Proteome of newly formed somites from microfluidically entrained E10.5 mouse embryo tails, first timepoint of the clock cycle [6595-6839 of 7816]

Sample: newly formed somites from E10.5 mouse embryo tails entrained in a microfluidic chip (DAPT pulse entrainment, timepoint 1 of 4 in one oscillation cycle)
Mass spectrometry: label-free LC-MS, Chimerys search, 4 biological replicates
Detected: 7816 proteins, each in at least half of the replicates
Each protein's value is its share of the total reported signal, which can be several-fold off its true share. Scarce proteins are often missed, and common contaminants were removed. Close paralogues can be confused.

Mettl9 Protein-L-histidine N-pros-methyltransferase; 1.7 ppm
Siah1b E3 ubiquitin-protein ligase; 1.7 ppm
Zfp189 Zinc finger protein 189; 1.6 ppm
Timm17a Mitochondrial import inner membrane translocase subunit Tim17-A; 1.6 ppm, found in 3 of 4
F8a 40-kDa huntingtin-associated protein; 1.6 ppm
Mob3a MOB kinase activator 3A; 1.6 ppm
Ndfip1 NEDD4 family-interacting protein 1; 1.6 ppm
Fam177a1 Protein FAM177A1; 1.6 ppm, found in 3 of 4
Zcrb1 Zinc finger CCHC-type and RNA-binding motif-containing protein 1; 1.6 ppm
Slc1a5 Amino acid transporter; 1.6 ppm
Tmco6 Transmembrane and coiled-coil domain-containing protein 6; 1.6 ppm
Acy3 N-acyl-aromatic-L-amino acid amidohydrolase (carboxylate-forming); 1.6 ppm
Tmem237 Transmembrane protein 237; 1.6 ppm, found in 3 of 4
Brwd3 Bromodomain and WD repeat-containing protein 3; 1.6 ppm
Thnsl1 Threonine synthase-like 1; 1.6 ppm
Prr11 Proline-rich protein 11; 1.6 ppm, found in 3 of 4
Znf574 Zinc finger protein 574; 1.6 ppm
Zcchc24 Zinc finger CCHC domain-containing protein 24; 1.6 ppm, found in 3 of 4
Myo1d Unconventional myosin-Id; 1.6 ppm
Cox11 Cytochrome c oxidase assembly protein COX11, mitochondrial; 1.6 ppm
Nat2 Arylamine N-acetyltransferase 2; 1.6 ppm
Has2 Hyaluronan synthase 2; 1.6 ppm
Rnf5 E3 ubiquitin-protein ligase RNF5; 1.6 ppm
L3mbtl2 Lethal(3)malignant brain tumor-like protein 2; 1.6 ppm
Tubgcp5 Gamma-tubulin complex component 5; 1.6 ppm
Znf511 Zinc finger protein 511; 1.6 ppm
Mcfd2 Multiple coagulation factor deficiency 2 isoform 1; 1.6 ppm, found in 3 of 4
Q8C4P0 Uncharacterized protein KIAA1958 homolog; 1.6 ppm, found in 3 of 4
Mfsd1 Lysosomal dipeptide transporter MFSD1; 1.6 ppm
Fga Fibrinogen alpha chain; 1.6 ppm, found in 3 of 4
Uxt Protein UXT; 1.6 ppm, found in 3 of 4
Zfp84 Zinc finger protein 84; 1.6 ppm
Ptprz1 Receptor-type tyrosine-protein phosphatase zeta; 1.6 ppm
Mis18a Protein Mis18-alpha; 1.6 ppm
P3h4 Putative uncharacterized protein; 1.6 ppm
Nfyb Putative uncharacterized protein; 1.6 ppm
Birc5 Baculoviral IAP repeat-containing protein 5; 1.6 ppm
Cd38 Putative uncharacterized protein; 1.6 ppm
Ccdc91 Coiled-coil domain-containing protein 91; 1.6 ppm
Atn1 Atrophin-1; 1.6 ppm
Ehd3 EH domain-containing protein 3; 1.6 ppm
Bcl9l B-cell CLL/lymphoma 9-like protein; 1.6 ppm
Eif2s3y Putative uncharacterized protein; 1.6 ppm, found in 3 of 4
Plagl2 MKIAA0198 protein; 1.6 ppm
Pomp Proteasome maturation protein; 1.6 ppm
Zbtb1 Putative uncharacterized protein; 1.6 ppm, found in 3 of 4
Q8CB23 Integral membrane protein DGCR2/IDD; 1.6 ppm
Tbc1d22b TBC1 domain family, member 22B; 1.6 ppm
Rtl8b CAAX box 1 homolog A (Human); 1.6 ppm
Cebpzos Protein CEBPZOS; 1.6 ppm
Sdhaf4 Succinate dehydrogenase assembly factor 4, mitochondrial; 1.6 ppm
Scap Sterol regulatory element-binding protein cleavage-activating protein; 1.6 ppm
Hoxc11 Homeobox protein Hox-C11; 1.6 ppm
Tcirg1 V-type proton ATPase subunit a; 1.6 ppm, found in 3 of 4
Rnf181 E3 ubiquitin-protein ligase RNF181; 1.6 ppm
Tmem147 Transmembrane protein 147; 1.6 ppm
Sass6 Spindle assembly abnormal protein 6 homolog; 1.6 ppm
Kiaa1328 Protein hinderin; 1.6 ppm
Pdlim3 PDZ and LIM domain protein 3; 1.6 ppm
Alkbh4 Alpha-ketoglutarate-dependent dioxygenase alkB homolog 4; 1.6 ppm
Cox7c Cytochrome c oxidase subunit 7C, mitochondrial; 1.6 ppm
Nudt12 NAD-capped RNA hydrolase NUDT12; 1.5 ppm
Mgmt Methylated-DNA--protein-cysteine methyltransferase; 1.5 ppm
Blnk B-cell linker protein; 1.5 ppm
Rnf34 E3 ubiquitin-protein ligase RNF34; 1.5 ppm
Ikzf5 Zinc finger protein Pegasus; 1.5 ppm
Btbd9 Putative uncharacterized protein; 1.5 ppm
Gsdma Gasdermin-A; 1.5 ppm
Gstz1 Maleylacetoacetate isomerase; 1.5 ppm
Colgalt2 Procollagen galactosyltransferase 2; 1.5 ppm
Gm28778 N(6)-L-threonylcarbamoyladenine synthase; 1.5 ppm
Pik3c2b Phosphoinositide-3-kinase, class 2, beta polypeptide; 1.5 ppm
Cd40 Tumor necrosis factor receptor superfamily member 5; 1.5 ppm
Bad Bcl2-associated agonist of cell death; 1.5 ppm
Lmf1 Lipase maturation factor 1; 1.5 ppm, found in 3 of 4
Spata5l1 AAA+ ATPase domain-containing protein; 1.5 ppm
Rpap2 Putative RNA polymerase II subunit B1 CTD phosphatase Rpap2; 1.5 ppm
Gtpbp2 GTP-binding protein 2; 1.5 ppm
Vmp1 Vacuole membrane protein 1; 1.5 ppm
Q3TKD9 ATP synthase subunit a; 1.5 ppm
Cyp4f16 Uncharacterized protein; 1.5 ppm
Cmpk2 UMP-CMP kinase 2, mitochondrial; 1.5 ppm
AU040320 Expressed sequence AU040320; 1.5 ppm
Pyroxd1 Pyridine nucleotide-disulfide oxidoreductase domain-containing protein 1; 1.5 ppm
Cab39l Calcium-binding protein 39-like; 1.5 ppm
Plau Plasminogen activator, urokinase; 1.5 ppm
Cdc42ep1 Cdc42 effector protein 1; 1.5 ppm, found in 3 of 4
Zfp664 Zinc finger protein 664; 1.5 ppm, found in 3 of 4
Sh3rf1 E3 ubiquitin-protein ligase SH3RF1; 1.5 ppm
Gen1 Flap endonuclease GEN homolog 1; 1.5 ppm
Slc25a17 Peroxisomal membrane protein PMP34; 1.5 ppm
Mcrs1 Putative uncharacterized protein; 1.5 ppm
Pkp1 Plakophilin-1; 1.5 ppm
Bloc1s2 Biogenesis of lysosome-related organelles complex 1 subunit 2; 1.5 ppm
Afg1l AFG1-like ATPase; 1.5 ppm
Psen1 Presenilin; 1.5 ppm, found in 3 of 4
Ccdc85b Coiled-coil domain-containing protein 85B; 1.5 ppm, found in 3 of 4
Dnajb8 DnaJ homolog subfamily B member 8; 1.5 ppm
Zfp703 Zeppo1; 1.5 ppm
Znf346 Zinc finger protein 346; 1.5 ppm
Slc9a3r2 Na(+)/H(+) exchange regulatory cofactor NHE-RF; 1.5 ppm
Pknox2 Homeobox protein PKNOX2; 1.5 ppm
Slc44a1 Choline transporter-like protein 1; 1.5 ppm
Cln8 Putative uncharacterized protein; 1.5 ppm, found in 2 of 4
Zmym5 Zinc finger MYM-type protein 5; 1.5 ppm
Zfp959 MCG20929, isoform CRA_b; 1.5 ppm, found in 3 of 4
Ticrr Treslin; 1.5 ppm
Itprid2 Protein ITPRID2; 1.5 ppm
Adarb1 Double-stranded RNA-specific editase 1; 1.5 ppm, found in 3 of 4
Med7 Mediator of RNA polymerase II transcription subunit 7; 1.5 ppm, found in 3 of 4
Spint1 Putative uncharacterized protein; 1.5 ppm
Zfp87 MCG140700, isoform CRA_c; 1.5 ppm
Tceal1 Transcription elongation factor A protein-like 1; 1.5 ppm, found in 3 of 4
Ppm1l Protein phosphatase 1L; 1.5 ppm
Armcx3 Armadillo repeat-containing X-linked protein 3; 1.5 ppm
B3galnt2 UDP-GalNAc:beta-1,3-N-acetylgalactosaminyltransferase 2; 1.5 ppm
Hebp1 Heme binding protein 1; 1.5 ppm, found in 3 of 4
Zfp386 MKIAA4205 protein; 1.5 ppm, found in 3 of 4
Efr3a Protein EFR3 homolog A; 1.5 ppm
Adcy6 Adenylate cyclase type 6; 1.5 ppm, found in 3 of 4
Rpgr X-linked retinitis pigmentosa GTPase regulator; 1.5 ppm
Rin2 Ras and Rab interactor 2; 1.5 ppm
Rpp14 Ribonuclease P protein subunit p14; 1.5 ppm
Myo7a Unconventional myosin-VIIa; 1.4 ppm
Bid BH3-interacting domain death agonist; 1.4 ppm
Inpp4a Type I inositol 3,4-bisphosphate 4-phosphatase; 1.4 ppm
Mlxip MLX interacting protein, isoform CRA_a; 1.4 ppm
Arf2 ADP-ribosylation factor 2; 1.4 ppm
Sdr39u1 Epimerase family protein SDR39U1; 1.4 ppm
Nr2c2ap Nuclear receptor 2C2-associated protein; 1.4 ppm
Capn5 Calpain-5; 1.4 ppm, found in 2 of 4
Tcp-1 T-complex polypeptide 1; 1.4 ppm
Pex3 Putative uncharacterized protein; 1.4 ppm, found in 3 of 4
Acox3 Peroxisomal acyl-coenzyme A oxidase 3; 1.4 ppm, found in 3 of 4
Ube2j1 Putative uncharacterized protein; 1.4 ppm
Pex26 Peroxisome assembly protein 26; 1.4 ppm
St3gal2 CMP-N-acetylneuraminate-beta-galactosamide-alpha-2,3-sialyltransferase 2; 1.4 ppm
Fgfr2 Fibroblast growth factor receptor; 1.4 ppm
Pabir1 P2R1A-PPP2R2A-interacting phosphatase regulator 1; 1.4 ppm
Lrr1 Leucine-rich repeat protein 1; 1.4 ppm
Strada STE20-related kinase adapter protein alpha; 1.4 ppm, found in 3 of 4
Rbm20 RNA-binding protein 20; 1.4 ppm
Txnl4b Thioredoxin-like protein 4B; 1.4 ppm
Thsd4 Thrombospondin type-1 domain-containing protein 4; 1.4 ppm
Osbpl2 Oxysterol-binding protein; 1.4 ppm
Hoxa10 Homeobox protein Hox-A10; 1.4 ppm
Cldn6 Claudin; 1.4 ppm
Cdip1 Cell death-inducing p53-target protein 1; 1.4 ppm, found in 3 of 4
Camkmt Calmodulin-lysine N-methyltransferase; 1.4 ppm
St14 Suppressor of tumorigenicity 14 protein homolog; 1.4 ppm
Scrn1 Secernin-1; 1.4 ppm
Tor3a Torsin-3A; 1.4 ppm
Pgs1 CDP-diacylglycerol--glycerol-3-phosphate 3-phosphatidyltransferase, mitochondrial; 1.4 ppm
Knl1 Outer kinetochore KNL1 complex subunit KNL1; 1.4 ppm
Mysm1 Deubiquitinase MYSM1; 1.4 ppm
Rcbtb1 RCC1 and BTB domain-containing protein 1; 1.4 ppm
Kidins220 Kinase D-interacting substrate 220; 1.4 ppm
Donson Protein downstream neighbor of Son; 1.4 ppm, found in 3 of 4
Tmem223 Transmembrane protein 223; 1.4 ppm
Vps8 Vacuolar protein sorting-associated protein 8 homolog; 1.4 ppm
Gbx2 Homeobox protein GBX-2; 1.4 ppm
R3hdm4 C030046I01Rik protein; 1.4 ppm
Krit1 Krev interaction trapped protein 1; 1.4 ppm
Bcap29 Putative uncharacterized protein; 1.4 ppm
Clcn4 H(+)/Cl(-) exchange transporter 4; 1.4 ppm
Trim21 E3 ubiquitin-protein ligase TRIM21; 1.4 ppm
Rgs19 Regulator of G-protein-signaling 19; 1.4 ppm
Cldn9 Claudin-9; 1.4 ppm
Fgb Fibrinogen, B beta polypeptide, isoform CRA_a; 1.4 ppm, found in 3 of 4
Gdap2 Ganglioside-induced differentiation-associated protein 2; 1.4 ppm
Sgo2a Shugoshin 2A; 1.4 ppm
Ash1l Histone-lysine N-methyltransferase ASH1L; 1.3 ppm
Zfand2b AN1-type zinc finger protein 2B; 1.3 ppm
Dnajb9 DnaJ homolog subfamily B member 9; 1.3 ppm
Tecpr2 MKIAA0297 protein; 1.3 ppm
Mrpl42 Large ribosomal subunit protein mL42; 1.3 ppm
Myd88 Myeloid differentiation primary response protein MyD88; 1.3 ppm
Unc5b Putative uncharacterized protein; 1.3 ppm
Ift46 Intraflagellar transport protein 46 homolog; 1.3 ppm
Cpne2 Copine-2; 1.3 ppm
Get1 Guided entry of tail-anchored proteins factor 1; 1.3 ppm
Zic2 Zinc finger protein ZIC 2; 1.3 ppm
Stard5 StAR-related lipid transfer protein 5; 1.3 ppm
Bbip1 BBSome-interacting protein 1; 1.3 ppm
Fbxl17 F-box/LRR-repeat protein 17; 1.3 ppm
Gm49359 Zinc finger protein 935; 1.3 ppm
mKIAA0646 MKIAA0646 protein; 1.3 ppm
Samtor S-adenosylmethionine sensor upstream of mTORC1; 1.3 ppm
Prelid1 PRELI domain-containing protein 1, mitochondrial; 1.3 ppm
Zfp746 Zinc finger protein 746; 1.3 ppm, found in 3 of 4
Hbq1a Globin d2; 1.3 ppm, found in 3 of 4
Pcgf1 Polycomb group RING finger protein 1; 1.3 ppm
Rspry1 RING finger and SPRY domain-containing protein 1; 1.3 ppm
Serpina1a Alpha-1-antitrypsin 1-1; 1.3 ppm, found in 3 of 4
Dpy19l3 Protein C-mannosyl-transferase DPY19L3; 1.3 ppm
Scube1 Signal peptide, CUB and EGF-like domain-containing protein 1; 1.3 ppm
Taf1c Putative uncharacterized protein; 1.3 ppm
Dip2c Disco-interacting protein 2 homolog C; 1.3 ppm
D16Ertd472e DNA segment, Chr 16, ERATO Doi 472, expressed; 1.3 ppm
Alkbh3 Alpha-ketoglutarate-dependent dioxygenase alkB homolog 3; 1.3 ppm
Zfp647 KRAB zinc-finger protein; 1.3 ppm, found in 3 of 4
Chfr E3 ubiquitin-protein ligase CHFR; 1.3 ppm
Ift43 Intraflagellar transport protein 43 homolog; 1.3 ppm, found in 3 of 4
Kifap3 Kinesin-associated protein 3; 1.3 ppm
Cdpf1 Cysteine-rich DPF motif domain-containing protein 1; 1.3 ppm
Plcl2 Inactive phospholipase C-like protein 2; 1.3 ppm
Stx17 Syntaxin-17; 1.3 ppm, found in 3 of 4
Sh2d4a SH2 domain-containing protein 4A; 1.3 ppm
Smoc2 SPARC-related modular calcium-binding protein 2; 1.3 ppm
Exd2 Putative uncharacterized protein; 1.3 ppm, found in 3 of 4
Crtc2 CREB-regulated transcription coactivator 2; 1.3 ppm
Dapl1 Death-associated protein-like 1; 1.3 ppm, found in 3 of 4
Mbnl2 Muscleblind-like protein 2; 1.3 ppm
Foxj3 Forkhead box protein J3; 1.3 ppm
Dcaf4 DDB1 and CUL4-associated factor 4; 1.3 ppm
Adat3 Probable inactive tRNA-specific adenosine deaminase-like protein 3; 1.3 ppm
Tmem47 Transmembrane protein 47; 1.3 ppm, found in 3 of 4
Talpid3 Protein TALPID3; 1.3 ppm, found in 3 of 4
Rtkn Rhotekin; 1.3 ppm
Arhgap25 Rho GTPase-activating protein 25; 1.3 ppm
Lipg Lipase; 1.2 ppm
Zfp971 Zinc finger protein 971; 1.2 ppm
Snrnp35 U11/U12 small nuclear ribonucleoprotein 35 kDa protein; 1.2 ppm
Sema3c Semaphorin-3C; 1.2 ppm
Cdin1 CDNA sequence BC052040; 1.2 ppm
Zhx1 MKIAA4149 protein; 1.2 ppm
COX1 Cytochrome c oxidase subunit 1; 1.2 ppm
Ska1 SKA complex subunit 1; 1.2 ppm, found in 3 of 4
Foxo3 Forkhead box protein O3; 1.2 ppm
Gna14 Guanine nucleotide-binding protein subunit alpha-14; 1.2 ppm
Mex3c RNA-binding E3 ubiquitin-protein ligase MEX3C; 1.2 ppm
Slc25a46 Mitochondrial outer membrane protein SLC25A46; 1.2 ppm
Zfp748 MKIAA4236 protein; 1.2 ppm
Pheta1 Sesquipedalian-1; 1.2 ppm
Nccrp1 F-box only protein 50; 1.2 ppm
Kif18a Kinesin-like protein KIF18A; 1.2 ppm, found in 3 of 4
Serinc3 Putative uncharacterized protein; 1.2 ppm
Ndor1 NADPH-dependent diflavin oxidoreductase 1; 1.2 ppm
Zbtb18 Zinc finger and BTB domain-containing protein 18; 1.2 ppm, found in 3 of 4
Rps6ka6 Ribosomal protein S6 kinase; 1.2 ppm, found in 3 of 4
Thtpa Thiamine-triphosphatase; 1.2 ppm
Slc8a2 Sodium/calcium exchanger 2; 1.2 ppm, found in 3 of 4
Mlx MAX-like protein X, isoform CRA_b; 1.2 ppm
U2af1l4 Splicing factor U2AF 26 kDa subunit; 1.2 ppm, found in 3 of 4
Trmt44 Probable tRNA (uracil-O(2)-)-methyltransferase; 1.2 ppm